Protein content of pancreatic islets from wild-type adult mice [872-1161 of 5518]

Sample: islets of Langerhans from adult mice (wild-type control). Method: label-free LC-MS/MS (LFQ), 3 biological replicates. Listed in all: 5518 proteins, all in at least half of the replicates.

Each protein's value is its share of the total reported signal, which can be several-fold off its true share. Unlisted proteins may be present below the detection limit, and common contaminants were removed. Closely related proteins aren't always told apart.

rank	gene	protein	amount (%)
872	Tes	Testin	0.022
873	Arg1	Arginase-1	0.022
874	Atp5f1d	ATP synthase F(1) complex subunit delta, mitochondrial	0.022
875	Lrba	Lipopolysaccharide-responsive and beige-like anchor protein	0.022
876	Golga5	Golgin subfamily A member 5	0.022
877	Letm1	Mitochondrial proton/calcium exchanger protein	0.022
878	Psmb7	Proteasome subunit beta type-7	0.022
879	Dst	Dystonin	0.022
880	Ubqln1	Ubiquilin-1	0.022
881	Bcat2	Branched-chain-amino-acid aminotransferase, mitochondrial	0.022
882	Vps13c	Intermembrane lipid transfer protein VPS13C	0.022
883	Ywhah	14-3-3 protein eta	0.021
884	FAM120A	Constitutive coactivator of PPAR-gamma-like protein 1	0.021
885	C1qbp	Complement component 1 Q subcomponent-binding protein, mitochondrial	0.021
886	Uqcrfs1	Cytochrome b-c1 complex subunit Rieske, mitochondrial	0.021
887	Rab10	Ras-related protein Rab-10	0.021
888	Ndufs2	NADH dehydrogenase [ubiquinone] iron-sulfur protein 2, mitochondrial	0.021
889	Ndufa13	NADH dehydrogenase [ubiquinone] 1 alpha subcomplex subunit 13	0.021
890	Ptpn11	Tyrosine-protein phosphatase non-receptor type 11	0.021
891	Cat	Catalase	0.021
892	Septin2	Septin-2	0.021
893	Gpx1	Glutathione peroxidase 1	0.021
894	Bphl	Serine hydrolase BPHL	0.021
895	Gns	N-acetylglucosamine-6-sulfatase	0.021
896	Napa	Alpha-soluble NSF attachment protein	0.021
897	Nrdc	Nardilysin	0.021
898	Dcps	m7GpppX diphosphatase	0.021
899	Aimp2	Aminoacyl tRNA synthase complex-interacting multifunctional protein 2	0.021
900	Ptpn6	Tyrosine-protein phosphatase non-receptor type 6	0.021
901	Galns	N-acetylgalactosamine-6-sulfatase	0.021
902	Nt5c3b	7-methylguanosine phosphate-specific 5'-nucleotidase	0.021
903	Gstm1	Glutathione S-transferase Mu 1	0.021
904	Gsto1	Glutathione S-transferase omega-1	0.021
905	Tmed7	Transmembrane emp24 domain-containing protein 7	0.021
906	Psip1	PC4 and SFRS1-interacting protein	0.021
907	Aldh3a2	Aldehyde dehydrogenase family 3 member A2	0.021
908	Sf3a1	Splicing factor 3A subunit 1	0.021
909	Glul	Glutamine synthetase	0.021
910	Ca2	Carbonic anhydrase 2	0.021
911	Vps35	Vacuolar protein sorting-associated protein 35	0.021
912	Slc25a1	Tricarboxylate transport protein, mitochondrial	0.021
913	Mthfd1l	Monofunctional C1-tetrahydrofolate synthase, mitochondrial	0.021
914	Psma6	Proteasome subunit alpha type-6	0.021
915	Ppy	Pancreatic polypeptide prohormone	0.021
916	Ap3b2	AP-3 complex subunit beta-2	0.021
917	Taf15	TAF15 RNA polymerase II, TATA box binding protein (TBP)-associated factor	0.021
918	Srp19	Signal recognition particle 19 kDa protein	0.021
919	Tacc2	Transforming, acidic coiled-coil containing protein 2	0.02
920	Sytl4	Synaptotagmin-like protein 4	0.02
921	Rps15	Small ribosomal subunit protein uS19	0.02
922	Lrrc47	Leucine-rich repeat-containing protein 47	0.02
923	Nherf2	Na(+)/H(+) exchange regulatory cofactor NHE-RF2	0.02
924	Pea15	Astrocytic phosphoprotein PEA-15	0.02
925	Vwa5a	von Willebrand factor A domain-containing protein 5A	0.02
926	Eif3e	Eukaryotic translation initiation factor 3 subunit E	0.02
927	Ndufa9	NADH dehydrogenase [ubiquinone] 1 alpha subcomplex subunit 9, mitochondrial	0.02
928	Ces1d	Carboxylesterase 1D	0.02
929	Atp6v1h	V-type proton ATPase subunit H	0.02
930	Impa1	Inositol monophosphatase 1	0.02
931	Golm2	Protein GOLM2	0.02
932	Oxct1	Succinyl-CoA:3-ketoacid coenzyme A transferase 1, mitochondrial	0.02
933	Eif3d	Eukaryotic translation initiation factor 3 subunit D	0.02
934	Ufc1	Ubiquitin-fold modifier-conjugating enzyme 1	0.02
935	Upf1	Regulator of nonsense transcripts 1	0.02
936	Spr	Sepiapterin reductase	0.02
937	Hnrnpf	Heterogeneous nuclear ribonucleoprotein F	0.02
938	Smarcc2	SWI/SNF complex subunit SMARCC2	0.02
939	Tbl2	Transducin beta-like protein 2	0.02
940	Asah1	Acid ceramidase	0.02
941	Hip1r	Huntingtin-interacting protein 1-related protein	0.02
942	Samm50	Sorting and assembly machinery component 50 homolog	0.02
943	Myh14	Myosin-14	0.02
944	Faf2	FAS-associated factor 2	0.02
945	Ubr4	E3 ubiquitin-protein ligase UBR4	0.02
946	Cda	Cytidine deaminase	0.02
947	Hmgcs2	Hydroxymethylglutaryl-CoA synthase, mitochondrial	0.02
948	Samhd1	Deoxynucleoside triphosphate triphosphohydrolase SAMHD1	0.02
949	Coro7	Coronin-7	0.02
950	Nploc4	Nuclear protein localization protein 4 homolog	0.02
951	Gripap1	GRIP1-associated protein 1	0.02
952	Fkbp9	Peptidyl-prolyl cis-trans isomerase FKBP9	0.02
953	Tbca	Tubulin-specific chaperone A	0.02
954	Metap2	Methionine aminopeptidase 2	0.02
955	Cnn3	Calponin-3	0.02
956	Aldh5a1	Succinate-semialdehyde dehydrogenase, mitochondrial	0.02
957	Gspt1	Eukaryotic peptide chain release factor GTP-binding subunit ERF3A	0.02
958	Psmb6	Proteasome subunit beta type-6	0.02
959	Cltrn	Collectrin	0.02
960	Prss1	trypsin	0.02
961	Naxd	ATP-dependent (S)-NAD(P)H-hydrate dehydratase	0.019
962	Capza2	F-actin-capping protein subunit alpha-2	0.019
963	Vgf	Neurosecretory protein VGF	0.019
964	Lamc1	Laminin subunit gamma-1	0.019
965	Ptrh2	Peptidyl-tRNA hydrolase 2, mitochondrial	0.019
966	Ubap2l	Ubiquitin-associated protein 2-like	0.019
967	Smc1a	Structural maintenance of chromosomes protein 1A	0.019
968	Hint2	Adenosine 5'-monophosphoramidase HINT2	0.019
969	Arpc3	Actin-related protein 2/3 complex subunit 3	0.019
970	Snrnp70	U1 small nuclear ribonucleoprotein 70 kDa	0.019
971	Sf3b2	Splicing factor 3B subunit 2	0.019
972	Selenbp1/Selenbp2	Methanethiol oxidase	0.019
973	Dpp3	Dipeptidyl peptidase 3	0.019
974	Srsf6	Serine/arginine-rich splicing factor 6	0.019
975	Ehd2	EH domain-containing protein 2	0.019
976	Sec63	Translocation protein SEC63 homolog	0.019
977	Basp1	Brain acid soluble protein 1	0.019
978	Rps15a	Small ribosomal subunit protein uS8	0.019
979	Cplx2	Complexin-2	0.019
980	Arpc5l	Actin-related protein 2/3 complex subunit 5-like protein	0.019
981	Myo5a	Unconventional myosin-Va	0.019
982	Tgoln1/Tgoln2	Trans-Golgi network integral membrane protein 1	0.019
983	Prss1l	trypsin	0.019
984	Psmb2	Proteasome subunit beta type-2	0.019
985	Dhrs7	Dehydrogenase/reductase SDR family member 7	0.019
986	Atl3	Atlastin-3	0.019
987	Sgpl1	Sphingosine-1-phosphate lyase 1	0.019
988	Prkacb	cAMP-dependent protein kinase catalytic subunit beta	0.019
989	Aass	Alpha-aminoadipic semialdehyde synthase, mitochondrial	0.019
990	Golga2	Golgin subfamily A member 2	0.019
991	Reg1	Lithostathine-1	0.019
992	Thrap3	Thyroid hormone receptor-associated protein 3	0.019
993	Adh5	Alcohol dehydrogenase class-3	0.019
994	Marcks	Myristoylated alanine-rich C-kinase substrate	0.019
995	Rpl35a	Large ribosomal subunit protein eL33	0.019
996	Tmtc3	Protein O-mannosyl-transferase TMTC3	0.019
997	Arpc2	Actin-related protein 2/3 complex subunit 2	0.019
998	Agl	Glycogen debranching enzyme	0.018
999	Psmd14	26S proteasome non-ATPase regulatory subunit 14	0.018
1000	Cd63	CD63 antigen	0.018
1001	Ngly1	Peptide-N(4)-(N-acetyl-beta-glucosaminyl)asparagine amidase	0.018
1002	Stx12	Syntaxin-12	0.018
1003	Crmp1	Dihydropyrimidinase-related protein 1	0.018
1004	Lamp2	Lysosome-associated membrane glycoprotein 2	0.018
1005	Stt3a	Dolichyl-diphosphooligosaccharide--protein glycosyltransferase subunit STT3A	0.018
1006	Gale	UDP-glucose 4-epimerase	0.018
1007	Cenpv	Centromere protein V	0.018
1008	Xpnpep1	Xaa-Pro aminopeptidase 1	0.018
1009	Rac1/Rac3	Ras-related C3 botulinum toxin substrate 1	0.018
1010	Cnbp	CCHC-type zinc finger nucleic acid binding protein	0.018
1011	Man1a1	Mannosyl-oligosaccharide 1,2-alpha-mannosidase IA	0.018
1012	Cdh1	Cadherin-1	0.018
1013	Capn2	Calpain-2 catalytic subunit	0.018
1014	Tuba1a/Tuba3a	Tubulin alpha-1A chain	0.018
1015	Elavl1	ELAV-like protein 1	0.018
1016	Prep	Prolyl endopeptidase	0.018
1017	Snx2	Sorting nexin-2	0.018
1018	Ptbp3	Polypyrimidine tract-binding protein 3	0.018
1019	Dmbt1	Scavenger receptor cysteine-rich domain-containing protein DMBT1	0.018
1020	Anp32b	Acidic leucine-rich nuclear phosphoprotein 32 family member B	0.018
1021	Selenom	Selenoprotein M	0.018
1022	Arfgap1	ADP-ribosylation factor GTPase-activating protein 1	0.018
1023	Mapre2	Microtubule-associated protein RP/EB family member 2	0.018
1024	Man2b1	Lysosomal alpha-mannosidase	0.018
1025	Col1a2	Collagen alpha-2(I) chain	0.018
1026	Cnpy3	Protein canopy homolog 3	0.018
1027	Fam3c	Protein FAM3C	0.018
1028	Gbe1	1,4-alpha-glucan-branching enzyme	0.018
1029	Decr1	2,4-dienoyl-CoA reductase [(3E)-enoyl-CoA-producing], mitochondrial	0.018
1030	Prdx3	Thioredoxin-dependent peroxide reductase, mitochondrial	0.018
1031	Nap1l1	Nucleosome assembly protein 1-like 1	0.018
1032	Ube2v1	Ubiquitin-conjugating enzyme E2 variant 1	0.018
1033	Echs1	Enoyl-CoA hydratase, mitochondrial	0.018
1034	Dhx15	ATP-dependent RNA helicase DHX15	0.018
1035	Nmt1	Glycylpeptide N-tetradecanoyltransferase 1	0.018
1036	Erlin2	Erlin-2	0.018
1037	Sarnp	SAP domain-containing ribonucleoprotein	0.018
1038	Glrx3	Glutaredoxin-3	0.018
1039	Hnrnpdl	Heterogeneous nuclear ribonucleoprotein D-like	0.018
1040	Luc7l2	Putative RNA-binding protein Luc7-like 2	0.018
1041	Hspa13	Heat shock 70 kDa protein 13	0.018
1042	Cdv3	Protein CDV3	0.018
1043	Caprin1	Caprin-1	0.018
1044	Top1	DNA topoisomerase 1	0.018
1045	Khdrbs1	KH domain-containing, RNA-binding, signal transduction-associated protein 1	0.018
1046	Tfg	TFG protein	0.017
1047	Snx1	Sorting nexin-1	0.017
1048	Rbm39	RNA-binding protein 39	0.017
1049	Hpcal1	Hippocalcin-like protein 1	0.017
1050	Ephx1	Epoxide hydrolase 1	0.017
1051	Larp1	La-related protein 1	0.017
1052	Rps27l	Small ribosomal subunit protein eS27-like	0.017
1053	Huwe1	E3 ubiquitin-protein ligase HUWE1	0.017
1054	Dynlrb1	Dynein light chain roadblock-type 1	0.017
1055	Dnaja2	DnaJ homolog subfamily A member 2	0.017
1056	Rbmxl1	RNA binding motif protein, X-linked-like-1	0.017
1057	Tm9sf3	Transmembrane 9 superfamily member 3	0.017
1058	Gulo	L-gulonolactone oxidase	0.017
1059	Sycn	Syncollin	0.017
1060	M6pr	Cation-dependent mannose-6-phosphate receptor	0.017
1061	Aimp1	Aminoacyl tRNA synthase complex-interacting multifunctional protein 1	0.017
1062	Thop1	Thimet oligopeptidase	0.017
1063	Tagln	Transgelin	0.017
1064	Fkbp1a	Peptidyl-prolyl cis-trans isomerase FKBP1A	0.017
1065	Dnaja1	DnaJ homolog subfamily A member 1	0.017
1066	Arpc1b	Actin-related protein 2/3 complex subunit 1B	0.017
1067	Cbs	Cystathionine beta-synthase	0.017
1068	Pcmt1	Protein-L-isoaspartate(D-aspartate) O-methyltransferase	0.017
1069	Nudt5	ADP-sugar pyrophosphatase	0.017
1070	Uqcrb	Cytochrome b-c1 complex subunit 7	0.017
1071	Hdgfl3	Hepatoma-derived growth factor-related protein 3	0.017
1072	Cbx3	Chromobox protein homolog 3	0.017
1073	Psmd13	26S proteasome non-ATPase regulatory subunit 13	0.017
1074	Rtn4	Reticulon-4	0.017
1075	Acbd3	Golgi resident protein GCP60	0.017
1076	Cops2	COP9 signalosome complex subunit 2	0.017
1077	Lama2	Laminin subunit alpha-2	0.017
1078	Ddx6	Probable ATP-dependent RNA helicase DDX6	0.017
1079	Rps24	Small ribosomal subunit protein eS24	0.017
1080	Pdgfrb	Platelet-derived growth factor receptor beta	0.017
1081	Cse1l	Exportin-2	0.017
1082	Sh3bgrl	Adapter Sh3bgrl	0.017
1083	Gmps	GMP synthase [glutamine-hydrolyzing]	0.017
1084	Uba6	Ubiquitin-like modifier-activating enzyme 6	0.017
1085	Galnt2	Polypeptide N-acetylgalactosaminyltransferase 2	0.017
1086	Ctsz	Cathepsin Z	0.017
1087	Dbnl	Drebrin-like protein	0.017
1088	Pafah1b2	Platelet-activating factor acetylhydrolase IB subunit alpha2	0.017
1089	H1-1	Histone H1.1	0.017
1090	Tm9sf2	Transmembrane 9 superfamily member 2	0.017
1091	Dbt	Lipoamide acyltransferase component of branched-chain alpha-keto acid dehydrogenase complex, mitochondrial	0.017
1092	Hspa4l	Heat shock 70 kDa protein 4L	0.016
1093	Ppp1r1a	Protein phosphatase 1 regulatory subunit 1A	0.016
1094	Ppp1r12a	Protein phosphatase 1 regulatory subunit 12A	0.016
1095	Dpp7	Dipeptidyl peptidase 2	0.016
1096	Serpini2	Serpin I2	0.016
1097	Dnaja4	DnaJ homolog subfamily A member 4	0.016
1098	Ppp2cb	Serine/threonine-protein phosphatase 2A catalytic subunit beta isoform	0.016
1099	Efhd2	EF-hand domain-containing protein D2	0.016
1100	Cops4	COP9 signalosome complex subunit 4	0.016
1101	Ybx1	Y-box-binding protein 1	0.016
1102	Septin11	Septin-11	0.016
1103	Coro1c	Coronin-1C	0.016
1104	Ctbp1	C-terminal-binding protein 1	0.016
1105	Cdc37	Hsp90 co-chaperone Cdc37	0.016
1106	Ndufab1	Acyl carrier protein, mitochondrial	0.016
1107	Scfd2	Sec1 family domain-containing protein 2	0.016
1108	Hmgb2	High mobility group protein B2	0.016
1109	Cul3	Cullin-3	0.016
1110	Zmpste24	CAAX prenyl protease 1 homolog	0.016
1111	Ppa2	Inorganic pyrophosphatase 2, mitochondrial	0.016
1112	Rab4a	Ras-related protein Rab-4A	0.016
1113	Hagh	Hydroxyacylglutathione hydrolase, mitochondrial	0.016
1114	Srpra	Signal recognition particle receptor subunit alpha	0.016
1115	Lonp1	Lon protease homolog, mitochondrial	0.016
1116	Ndufb10	NADH dehydrogenase [ubiquinone] 1 beta subcomplex subunit 10	0.016
1117	Vps4b	Vacuolar protein sorting-associated protein 4B	0.016
1118	Gcc2	GRIP and coiled-coil domain-containing protein 2	0.016
1119	Rcn1	Reticulocalbin-1	0.016
1120	Atp5me	ATP synthase F(0) complex subunit e, mitochondrial	0.016
1121	Chd2	Chromodomain-helicase-DNA-binding protein 2	0.016
1122	Pls3	Plastin-3	0.016
1123	Cpa2	Carboxypeptidase A2	0.016
1124	Snx5	Sorting nexin-5	0.016
1125	Ergic3	Endoplasmic reticulum-Golgi intermediate compartment protein 3	0.015
1126	Sf3b3	Splicing factor 3B subunit 3	0.015
1127	Ece1	Endothelin-converting enzyme 1	0.015
1128	Rnpep	Aminopeptidase B	0.015
1129	Sqor	Sulfide:quinone oxidoreductase, mitochondrial	0.015
1130	Myef2	Myelin expression factor 2	0.015
1131	Apmap	Adipocyte plasma membrane-associated protein	0.015
1132	Srrt	Serrate RNA effector molecule homolog	0.015
1133	Phpt1	14 kDa phosphohistidine phosphatase	0.015
1134	Rps26	Small ribosomal subunit protein eS26	0.015
1135	Vdac3	Non-selective voltage-gated ion channel VDAC3	0.015
1136	Ndufa2	NADH dehydrogenase [ubiquinone] 1 alpha subcomplex subunit 2	0.015
1137	Api5	Apoptosis inhibitor 5	0.015
1138	Smc3	Structural maintenance of chromosomes protein 3	0.015
1139	Klk1	Kallikrein-1	0.015
1140	Dpm1	Dolichol-phosphate mannosyltransferase subunit 1	0.015
1141	Nop56	Nucleolar protein 56	0.015
1142	Man2a1	Alpha-mannosidase 2	0.015
1143	Pitrm1	Presequence protease, mitochondrial	0.015
1144	Ahcyl1	S-adenosylhomocysteine hydrolase-like protein 1	0.015
1145	Npepl1	Probable aminopeptidase NPEPL1	0.015
1146	Uap1l1	UDP-N-acetylhexosamine pyrophosphorylase-like protein 1	0.015
1147	Ndufa8	NADH dehydrogenase [ubiquinone] 1 alpha subcomplex subunit 8	0.015
1148	Tkfc	Triokinase/FMN cyclase	0.015
1149	Akap9	A kinase anchor protein 9	0.015
1150	Pgrmc2	Membrane-associated progesterone receptor component 2	0.015
1151	Psma2	Proteasome subunit alpha type-2	0.015
1152	Pitpnb	Phosphatidylinositol transfer protein beta isoform	0.015
1153	Pfkm	ATP-dependent 6-phosphofructokinase, muscle type	0.015
1154	Clic4	Chloride intracellular channel protein 4	0.015
1155	Hdac6	Protein deacetylase HDAC6	0.015
1156	Skic3	Superkiller complex protein 3	0.015
1157	Stx7	Syntaxin-7	0.015
1158	Nlrx1	NLR family member X1	0.015
1159	Esyt2	Extended synaptotagmin-2	0.015
1160	Cadps	Calcium-dependent secretion activator 1	0.015
1161	Kif13b	Kinesin-like protein	0.015